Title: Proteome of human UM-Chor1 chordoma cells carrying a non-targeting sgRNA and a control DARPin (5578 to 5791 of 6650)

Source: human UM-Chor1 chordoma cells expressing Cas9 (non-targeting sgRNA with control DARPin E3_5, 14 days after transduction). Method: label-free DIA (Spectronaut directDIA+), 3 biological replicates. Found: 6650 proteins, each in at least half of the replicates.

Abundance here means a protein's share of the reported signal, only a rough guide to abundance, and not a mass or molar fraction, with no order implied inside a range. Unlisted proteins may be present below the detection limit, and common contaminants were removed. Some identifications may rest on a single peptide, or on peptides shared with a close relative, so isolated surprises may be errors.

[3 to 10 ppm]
gene	accession	name
ABI3BP	Q7Z7G0	Target of Nesh-SH3
ACTR5	Q9H9F9	Actin-related protein 5
ADCY6	O43306	Adenylate cyclase type 6
ALS2CL	Q60I27	ALS2 C-terminal-like protein
ANKRD29	Q8N6D5	Ankyrin repeat domain-containing protein 29
AP5B1	Q2VPB7	AP-5 complex subunit beta-1
ARK2N	Q96B23	Protein ARK2N
ARL5A	Q9Y689	ADP-ribosylation factor-like protein 5A
ARMC9	Q7Z3E5	LisH domain-containing protein ARMC9
ASB6	Q9NWX5	Ankyrin repeat and SOCS box protein 6
ATP11A	P98196	Phospholipid-transporting ATPase IH
ATP2B1	P20020	Plasma membrane calcium-transporting ATPase 1
BID	P55957	BH3-interacting domain death agonist
BLOC1S1	P78537	Biogenesis of lysosome-related organelles complex 1 subunit 1
BNIP3L	O60238	BCL2/adenovirus E1B 19 kDa protein-interacting protein 3-like
C6orf120	Q7Z4R8	UPF0669 protein C6orf120
C6orf89	Q6UWU4	Bombesin receptor-activated protein C6orf89
C9orf78	Q9NZ63	Splicing factor C9orf78
CCDC97	Q96F63	Coiled-coil domain-containing protein 97
CCNB1	P14635	G2/mitotic-specific cyclin-B1
CLU	P10909	Clusterin
CMC2	Q9NRP2	COX assembly mitochondrial protein 2 homolog
CNNM2	Q9H8M5	Metal transporter CNNM2
CPNE7	Q9UBL6	Copine-7
CPQ	Q9Y646	Carboxypeptidase Q
CTCF	P49711	Transcriptional repressor CTCF
CTSH	P09668	Pro-cathepsin H
CYP4F11	Q9HBI6	Cytochrome P450 4F11
DCAF13	Q9NV06	DDB1- and CUL4-associated factor 13
DDA1	Q9BW61	DET1- and DDB1-associated protein 1
DDX59	Q5T1V6	Probable ATP-dependent RNA helicase DDX59
DENND10	Q8TCE6	DENN domain-containing protein 10
DHDDS	Q86SQ9	Dehydrodolichyl diphosphate synthase complex subunit DHDDS
DIAPH3	Q9NSV4	Protein diaphanous homolog 3
DNAJB14	Q8TBM8	DnaJ homolog subfamily B member 14
DNASE1L1	P49184	Deoxyribonuclease-1-like 1
DNTTIP1	Q9H147	Deoxynucleotidyltransferase terminal-interacting protein 1
DNTTIP2	Q5QJE6	Deoxynucleotidyltransferase terminal-interacting protein 2
DPY19L3	Q6ZPD9	Protein C-mannosyl-transferase DPY19L3
DPYS	Q14117	Dihydropyrimidinase
EIF1B	O60739	Eukaryotic translation initiation factor 1b
ELOVL2	Q9NXB9	Very long chain fatty acid elongase 2
EMP3	P54852	Epithelial membrane protein 3
ENG	P17813	Endoglin
EPHB1	P54762	Ephrin type-B receptor 1
ERBB2	P04626	Receptor tyrosine-protein kinase erbB-2
EXOG	Q9Y2C4	Nuclease EXOG, mitochondrial
FGGY	Q96C11	FGGY carbohydrate kinase domain-containing protein
FHIT	P49789	Bis(5'-adenosyl)-triphosphatase
FICD	Q9BVA6	Protein adenylyltransferase FICD
FLRT2	O43155	Leucine-rich repeat transmembrane protein FLRT2
FMN1	Q68DA7	Formin-1
FOSL1	P15407	Fos-related antigen 1
FRA10AC1	Q70Z53	Protein FRA10AC1
GABRG3	Q99928	Gamma-aminobutyric acid receptor subunit gamma-3
GALNS	P34059	N-acetylgalactosamine-6-sulfatase
GDE1	Q9NZC3	Glycerophosphodiester phosphodiesterase 1
GGA2	Q9UJY4	ADP-ribosylation factor-binding protein GGA2
GRPEL2	Q8TAA5	GrpE protein homolog 2, mitochondrial
HDAC8	Q9BY41	Histone deacetylase 8
HEATR5A	Q86XA9	HEAT repeat-containing protein 5A
HECTD4	Q9Y4D8	Probable E3 ubiquitin-protein ligase HECTD4
HEXIM2	Q96MH2	Protein HEXIM2
IFI27	P40305	Interferon alpha-inducible protein 27, mitochondrial
IFNGR1	P15260	Interferon gamma receptor 1
IL6ST	P40189	Interleukin-6 receptor subunit beta
INTS12	Q96CB8	Integrator complex subunit 12
ISCU	Q9H1K1	Iron-sulfur cluster assembly enzyme ISCU
ISY1	Q9ULR0	Pre-mRNA-splicing factor ISY1 homolog
ITGB1BP1	O14713	Integrin beta-1-binding protein 1
ITPR2	Q14571	Inositol 1,4,5-trisphosphate-gated calcium channel ITPR2
KCTD9	Q7L273	BTB/POZ domain-containing protein KCTD9
KDM1B	Q8NB78	Lysine-specific histone demethylase 2
KIF2C	Q99661	Kinesin-like protein KIF2C
LDAF1	Q96B96	Lipid droplet assembly factor 1
LIMK2	P53671	LIM domain kinase 2
LRP8	Q14114	Low-density lipoprotein receptor-related protein 8
LRRC20	Q8TCA0	Leucine-rich repeat-containing protein 20
MAPK8	P45983	Mitogen-activated protein kinase 8
MBD1	Q9UIS9	Methyl-CpG-binding domain protein 1
MED13	Q9UHV7	Mediator of RNA polymerase II transcription subunit 13
MEF2D	Q14814	Myocyte-specific enhancer factor 2D
MEN1	O00255	Menin
MGAM	O43451	Maltase-glucoamylase
MLYCD	O95822	Malonyl-CoA decarboxylase, mitochondrial
MPG	P29372	DNA-3-methyladenine glycosylase
MRPL42	Q9Y6G3	Large ribosomal subunit protein mL42
MRPL52	Q86TS9	Large ribosomal subunit protein mL52
MRPS18C	Q9Y3D5	Small ribosomal subunit protein bS18m
MT-ND4	P03905	NADH-ubiquinone oxidoreductase chain 4
MTG2	Q9H4K7	Mitochondrial ribosome-associated GTPase 2
MTIF3	Q9H2K0	Translation initiation factor IF-3, mitochondrial
MTMR14	Q8NCE2	Phosphatidylinositol-3,5-bisphosphate 3-phosphatase MTMR14
NABP1	Q96AH0	SOSS complex subunit B2
NAF1	Q96HR8	H/ACA ribonucleoprotein complex non-core subunit NAF1
NAGA	P17050	Alpha-N-acetylgalactosaminidase
NCS1	P62166	Neuronal calcium sensor 1
NDFIP2	Q9NV92	NEDD4 family-interacting protein 2
NDUFC2	O95298	NADH dehydrogenase [ubiquinone] 1 subunit C2
NFKBIE	O00221	NF-kappa-B inhibitor epsilon
NHERF2	Q15599	Na(+)/H(+) exchange regulatory cofactor NHE-RF2
NHLRC3	Q5JS37	NHL repeat-containing protein 3
NINJ1	Q92982	Ninjurin-1
NIPA1	Q7RTP0	Magnesium transporter NIPA1
NOMO2	Q5JPE7	BOS complex subunit NOMO2
NUBPL	Q8TB37	Iron-sulfur cluster transfer protein NUBPL
NUP58	Q9BVL2	Nucleoporin p58/p45
NXT1	Q9UKK6	NTF2-related export protein 1
OGFRL1	Q5TC84	Opioid growth factor receptor-like protein 1
ORMDL1	Q9P0S3	ORM1-like protein 1
OSTM1	Q86WC4	Osteopetrosis-associated transmembrane protein 1
OXNAD1	Q96HP4	Oxidoreductase NAD-binding domain-containing protein 1
PEG3	Q9GZU2	Paternally-expressed gene 3 protein
PEX7	O00628	Peroxisomal targeting signal 2 receptor
PHF14	O94880	PHD finger protein 14
PIEZO1	Q92508	Piezo-type mechanosensitive ion channel component 1
PIGL	Q9Y2B2	N-acetylglucosaminyl-phosphatidylinositol de-N-acetylase
PIK3R1	P27986	Phosphatidylinositol 3-kinase regulatory subunit alpha
PJVK	Q0ZLH3	Pejvakin
PLXNA3	P51805	Plexin-A3
POLA2	Q14181	DNA polymerase alpha subunit B
POLE3	Q9NRF9	DNA polymerase epsilon subunit 3
POLR3F	Q9H1D9	DNA-directed RNA polymerase III subunit RPC6
POMT2	Q9UKY4	Protein O-mannosyl-transferase 2
PORCN	Q9H237	Protein-serine O-palmitoleoyltransferase porcupine
PPIL2	Q13356	RING-type E3 ubiquitin-protein ligase PPIL2
PRKAR2B	P31323	cAMP-dependent protein kinase type II-beta regulatory subunit
PRKCE	Q02156	Protein kinase C epsilon type
PRND	Q9UKY0	Prion-like protein doppel
PROSER2	Q86WR7	Proline and serine-rich protein 2
PTPRE	P23469	Receptor-type tyrosine-protein phosphatase epsilon
PTPRS	Q13332	Receptor-type tyrosine-protein phosphatase S
RAD17	O75943	Cell cycle checkpoint protein RAD17
RALBP1	Q15311	RalA-binding protein 1
RASSF7	Q02833	Ras association domain-containing protein 7
RBMX2	Q9Y388	RNA-binding motif protein, X-linked 2
RC3H1	Q5TC82	Roquin-1
REEP6	Q96HR9	Receptor expression-enhancing protein 6
RFLNB	Q8N5W9	Refilin-B
RNASET2	O00584	Ribonuclease T2
SAP130	Q9H0E3	Histone deacetylase complex subunit SAP130
SATB2	Q9UPW6	DNA-binding protein SATB2
SCARF2	Q96GP6	Scavenger receptor class F member 2
SEC61A2	Q9H9S3	Protein transport protein Sec61 subunit alpha isoform 2
SERPINE1	P05121	Plasminogen activator inhibitor 1
SF3B5	Q9BWJ5	Splicing factor 3B subunit 5
SFT2D3	Q587I9	Vesicle transport protein SFT2C
SGSH	P51688	N-sulphoglucosamine sulphohydrolase
SHISA4	Q96DD7	Protein shisa-4
SHROOM1	Q2M3G4	Protein Shroom1
SIN3B	O75182	Paired amphipathic helix protein Sin3b
SLC25A17	O43808	Peroxisomal membrane protein PMP34
SLC39A3	Q9BRY0	Zinc transporter ZIP3
SLC39A8	Q9C0K1	Metal cation symporter ZIP8
SLC41A3	Q96GZ6	Solute carrier family 41 member 3
SLC46A1	Q96NT5	Proton-coupled folate transporter
SLC7A2	P52569	Cationic amino acid transporter 2
SPRY4	Q9C004	Protein sprouty homolog 4
STX11	O75558	Syntaxin-11
STX2	P32856	Syntaxin-2
SYF2	O95926	Pre-mRNA-splicing factor SYF2
TAGLN3	Q9UI15	Transgelin-3
TANGO6	Q9C0B7	Transport and Golgi organization protein 6 homolog
TBP	P20226	TATA-box-binding protein
TCTN3	Q6NUS6	Tectonic-3
TIMP2	P16035	Metalloproteinase inhibitor 2
TKTL2	Q9H0I9	Transketolase-like protein 2
TLK1	Q9UKI8	Serine/threonine-protein kinase tousled-like 1
TM4SF1	P30408	Transmembrane 4 L6 family member 1
TMEM106C	Q9BVX2	Transmembrane protein 106C
TMEM127	O75204	Transmembrane protein 127
TMEM138	Q9NPI0	Transmembrane protein 138
TMEM175	Q9BSA9	Endosomal/lysosomal proton channel TMEM175
TMEM35B	Q8NCS4	Transmembrane protein 35B
TOMM40L	Q969M1	Mitochondrial import receptor subunit TOM40B
TPBG	Q13641	Trophoblast glycoprotein
TSC1	Q92574	Hamartin
TSPYL1	Q9H0U9	Testis-specific Y-encoded-like protein 1
TTC17	Q96AE7	Tetratricopeptide repeat protein 17
TTI2	Q6NXR4	TELO2-interacting protein 2
TUFT1	Q9NNX1	Tuftelin
TUSC3	Q13454	Dolichyl-diphosphooligosaccharide--protein glycosyltransferase subunit TUSC3
TWNK	Q96RR1	Twinkle mtDNA helicase
UBE3B	Q7Z3V4	Ubiquitin-protein ligase E3B
UBL3	O95164	Ubiquitin-like protein 3
UIMC1	Q96RL1	BRCA1-A complex subunit RAP80
UQCC3	Q6UW78	Ubiquinol-cytochrome-c reductase complex assembly factor 3
VMA22	Q96NT0	Vacuolar ATPase assembly protein VMA22
WDR24	Q96S15	GATOR2 complex protein WDR24
WLS	Q5T9L3	Protein wntless homolog
WRN	Q14191	Bifunctional 3'-5' exonuclease/ATP-dependent helicase WRN
ZBED1	O96006	E3 SUMO-protein ligase ZBED1
ZCCHC8	Q6NZY4	Zinc finger CCHC domain-containing protein 8
ZDHHC24	Q6UX98	Probable palmitoyltransferase ZDHHC24
ZFP30	Q9Y2G7	Zinc finger protein 30 homolog
ZFP36L2	P47974	mRNA decay activator protein ZFP36L2
ZFY/ZFX	P08048	Zinc finger Y-chromosomal protein
ZMYND8	Q9ULU4	MYND-type zinc finger-containing chromatin reader ZMYND8
ZNF330	Q9Y3S2	Zinc finger protein 330
ZNF687	Q8N1G0	Zinc finger protein 687

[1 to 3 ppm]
gene	accession	protein_name
CASP2	P42575	Caspase-2
ENSEMBL:ENSBTAP00000018229	ENSEMBL:ENSBTAP00000018229	taurus) 54 kDa protein
FAM219B	Q5XKK7	Protein FAM219B
FNBP4	Q8N3X1	Formin-binding protein 4
MANEA	Q5SRI9	Glycoprotein endo-alpha-1,2-mannosidase
MYCBP2	O75592	E3 ubiquitin-protein ligase MYCBP2
OR5T3	Q8NGG3	Olfactory receptor 5T3
SLC4A4	Q9Y6R1	Electrogenic sodium bicarbonate cotransporter 1
SLC5A3	P53794	Sodium/myo-inositol cotransporter
SNX29	Q8TEQ0	Sorting nexin-29
STMN3	Q9NZ72	Stathmin-3
TVP23B	Q9NYZ1	Golgi apparatus membrane protein TVP23 homolog B
VEZF1	Q14119	Vascular endothelial zinc finger 1
ZNHIT6	Q9NWK9	Box C/D snoRNA protein 1